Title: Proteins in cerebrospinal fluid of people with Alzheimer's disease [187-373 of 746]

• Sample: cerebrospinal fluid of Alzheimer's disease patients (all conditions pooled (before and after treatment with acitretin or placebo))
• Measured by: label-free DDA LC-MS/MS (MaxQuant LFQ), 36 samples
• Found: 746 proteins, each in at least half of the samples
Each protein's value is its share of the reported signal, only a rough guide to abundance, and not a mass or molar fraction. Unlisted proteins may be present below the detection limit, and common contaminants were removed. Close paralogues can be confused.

Gene	Accession	Share (ppm)	Found in
RARRES2	Q99969	210	36/36
CTSB	P07858	210	36/36
KLKB1	P03952	210	36/36
MMP2	P08253	200	36/36
COL1A1	P02452	200	36/36
NEO1	Q92859	200	36/36
NUCB1	Q02818	200	36/36
C8A	P07357	200	36/36
C16orf89	Q6UX73	200	36/36
IL6ST	P40189	200	36/36
CD163	Q86VB7	200	36/36
FSTL1	Q12841	200	36/36
ECM2	O94769	190	36/36
PENK	P01210	190	36/36
GRIA4	P48058	190	36/36
WFIKKN2	Q8TEU8	190	36/36
C1QA	P02745	190	36/36
ISLR	O14498	190	36/36
PI16	Q6UXB8	190	36/36
SCRG1	O75711	180	36/36
GAPDH	P04406	180	36/36
AGRN	O00468	180	36/36
LRP1	Q07954	180	36/36
TGFBI	Q15582	170	36/36
IGFALS	P35858	170	36/36
MFAP4	P55083	170	36/36
ENO2	P09104	170	36/36
C8G	P07360	170	36/36
OMD	Q99983	170	36/36
COL6A3	P12111	170	36/36
C6	P13671	170	36/36
LY6H	O94772	170	36/36
SPOCK1	Q08629	170	36/36
LCAT	P04180	160	36/36
PRCP	P42785	160	36/36
ADAM22	Q9P0K1	160	36/36
TMEM132A	Q24JP5	160	36/36
TMSB4X	P62328	160	36/36
IGHM	P01871	150	36/36
FUCA2	Q9BTY2	150	36/36
CCN3	P48745	150	36/36
SEZ6L2	Q6UXD5	150	36/36
MEGF10	Q96KG7	150	36/36
FBLN2	P98095	150	36/36
LTBP4	Q8N2S1	140	36/36
VCAN	P13611	140	36/36
TIMP2	P16035	140	36/36
EXTL2	Q9UBQ6	140	36/36
FSTL4	Q6MZW2	140	36/36
POMGNT1	Q8WZA1	140	36/36
DCN	P07585	140	36/36
SEZ6L	Q9BYH1	140	36/36
LYZ	P61626	130	36/36
SUSD5	O60279	130	36/36
CSF1	P09603	130	36/36
SIRPA/SIRPB1	P78324	130	35/36
PRNP	P04156	130	36/36
ATRN	O75882	130	36/36
L1CAM	P32004	130	36/36
DBI	P07108	130	36/36
PTPRG	P23470	130	36/36
HABP2	Q14520	130	36/36
QPCT	Q16769	120	36/36
ITM2B	Q9Y287	120	36/36
FBLN5	Q9UBX5	120	36/36
MAN1A1	P33908	120	36/36
MDH1	P40925	120	35/36
COL18A1	P39060	120	36/36
IDS	P22304	120	36/36
SELENOP	P49908	120	36/36
MCAM	P43121	110	36/36
APOB	P04114	110	36/36
PPIB	P23284	110	36/36
CPB2	Q96IY4	110	36/36
PLXNB2	O15031	110	36/36
ENO1	P06733	110	36/36
SLITRK1	Q96PX8	110	34/36
GOLM1	Q8NBJ4	100	36/36
OPCML	Q14982	100	36/36
NID1	P14543	100	36/36
TCN2	P20062	100	36/36
SEMA3G	Q9NS98	100	36/36
CGREF1	Q99674	99	36/36
PTPRN2	Q92932	98	36/36
TGFBR3	Q03167	98	36/36
IGKV3-20	P01619	97	36/36
CLSTN3	Q9BQT9	97	36/36
SDF4	Q9BRK5	97	36/36
ENDOD1	O94919	97	36/36
RTN4R	Q9BZR6	96	36/36
SPOCK2	Q92563	95	36/36
GDA	Q9Y2T3	95	36/36
HEXA	P06865	94	36/36
CUTA	O60888	94	36/36
QSOX1	O00391	92	36/36
TNFRSF21	O75509	92	36/36
VASN	Q6EMK4	90	36/36
FGFR1	P11362	90	36/36
F10	P00742	90	36/36
AZGP1	P25311	89	36/36
CTSL	P07711	89	36/36
SAA4	P35542	88	36/36
ART3	Q13508	87	36/36
APOM	O95445	87	36/36
CTSZ	Q9UBR2	86	36/36
HEXB	P07686	86	36/36
PRDX2	P32119	84	36/36
LDHA	P00338	82	36/36
DPP7	Q9UHL4	81	36/36
EFEMP2	O95967	81	36/36
SELENBP1	Q13228	81	36/36
IGHV3-7/IGHV3-21/IGHV3-48/…	P01780	80	36/36
HSPA5	P11021	80	36/36
CNTNAP2	Q9UHC6	80	35/36
LGALS1	P09382	78	36/36
CD99L2	Q8TCZ2	77	35/36
CPVL	Q9H3G5	76	36/36
BPNT2	Q9NX62	76	36/36
CPQ	Q9Y646	75	36/36
CSF1R	P07333	75	34/36
SPON1	Q9HCB6	75	36/36
SORL1	Q92673	74	36/36
LYNX1	Q9BZG9	73	36/36
MANBA	O00462	73	36/36
SMOC1	Q9H4F8	73	36/36
YWHAZ	P63104	72	36/36
CTSH	P09668	72	36/36
CALR	P27797	72	36/36
LYVE1	Q9Y5Y7	71	36/36
GPR37L1	O60883	71	36/36
TNXB	P22105	71	36/36
CADM4	Q8NFZ8	71	35/36
RTN4RL2	Q86UN3	71	35/36
PGK1	P00558	70	36/36
IGFBP5	P24593	70	36/36
F9	P00740	69	36/36
CELSR2	Q9HCU4	69	36/36
AEBP1	Q8IUX7	69	36/36
PRELP	P51888	69	36/36
GFRA2	O00451	69	35/36
CANT1	Q8WVQ1	68	36/36
IGHG4	P01861	68	34/36
CBLN1	P23435	68	36/36
NID2	Q14112	67	36/36
FRZB	Q92765	67	36/36
CPN2	P22792	67	36/36
PARK7	Q99497	65	36/36
PCDHAC2	Q9Y5I4	65	36/36
PRKCSH	P14314	65	36/36
SERPINA7	P05543	64	36/36
PCDH1	Q08174	64	35/36
LINGO1	Q96FE5	63	36/36
SULF2	Q8IWU5	63	35/36
COL1A2	P08123	62	36/36
PPIA	P62937	62	36/36
PLD3	Q8IV08	62	36/36
CDH15	P55291	62	36/36
CHRDL1	Q9BU40	61	36/36
RGMA	Q96B86	60	36/36
THBS4	P35443	60	36/36
LTBP2	Q14767	60	36/36
LBP	P18428	60	36/36
FMOD	Q06828	60	35/36
JCHAIN	P01591	59	36/36
COLEC12	Q5KU26	59	35/36
MRC1	P22897	59	35/36
TGOLN2	O43493	59	36/36
VCAM1	P19320	58	36/36
APOC2	P02655	58	36/36
NPTX2	P47972	58	34/36
CACHD1	Q5VU97	58	36/36
SPINT2	O43291	58	27/36
LTBP1	Q14766	57	34/36
ORM2	P19652	57	36/36
LAMA2	P24043	57	36/36
MINPP1	Q9UNW1	57	36/36
SGCE	O43556	57	36/36
APOL1	O14791	57	36/36
CBLN3	Q6UW01	57	35/36
GALNT2	Q10471	57	36/36
HSP90B1	P14625	57	36/36
BASP1	P80723	56	36/36
QDPR	P09417	56	36/36
PRG4	Q92954	56	36/36
MASP1	P48740	55	36/36
RNASE4	P34096	55	36/36
TXN	P10599	55	36/36